# nduv-2 (Probable NADH dehydrogenase [ubiquinone] flavoprotein 2, mitochondrial) in Caenorhabditis elegans

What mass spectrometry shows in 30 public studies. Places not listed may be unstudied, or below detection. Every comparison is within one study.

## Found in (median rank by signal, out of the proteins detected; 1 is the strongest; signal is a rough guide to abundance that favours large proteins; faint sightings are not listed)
- L4 larva; no. 360 of 3800 (2 studies, 320 to 410)
- young adult; no. 490 of 4900 (3 studies, 420 to 970)
- whole organism; no. 450 of 4100 (6 studies, 220 to 1800)
- whole body; no. 530 of 5100 (8 studies, middle half 400 to 1000)
- intestine; no. 430 of 2100 (1 study)
- adult worm; no. 430 of 2100 (1 study)
- gravid adult; no. 600 of 3400 (1 study)
- gonad; no. 560 of 2500 (1 study)
- whole animal; no. 810 of 4700 (4 studies, 440 to 1600)
- dauer larva; no. 680 of 3100 (1 study)
- larva; no. 740 of 3300 (1 study)
- whole worm; no. 490 of 1400 (1 study)
- germline; no. 410 of 720 (1 study)

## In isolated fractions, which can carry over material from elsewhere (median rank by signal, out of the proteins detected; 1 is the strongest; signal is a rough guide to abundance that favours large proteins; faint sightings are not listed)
- whole animal, polysomes; no. 130 of 2900 (1 study)
- L4 larva, mitochondria; no. 330 of 5900 (1 study)
- whole animal, insoluble fraction; no. 460 of 3900 (1 study)
- whole-animal lysate, soluble fraction; no. 1100 of 4000 (1 study)

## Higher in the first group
- added Hsp16.2 vs no added chaperone [insoluble fraction of lysate from non-synchronized hsp-17 deletion Caenorhabditis elegans heated at 37 °C]: 2.4× (n=4)
- added Sip1 vs no added chaperone [insoluble fraction of lysate from non-synchronized hsp-17 deletion Caenorhabditis elegans heated at 37 °C]: 3.5× (n=4)

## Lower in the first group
- day 15 vs day 1 of adulthood, wild type [whole adult C. elegans worms]: 2.5× (n=4)

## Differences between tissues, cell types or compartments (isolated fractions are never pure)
- gonad vs intestine, single-worm tissue [Caenorhabditis elegans]: 1.7× lower (n=6)
- gonad vs intestine, tissue pooled from five worms [Caenorhabditis elegans]: 2.6× lower (n=4)
- gonad vs intestine [Caenorhabditis elegans]: 2× lower (n=3)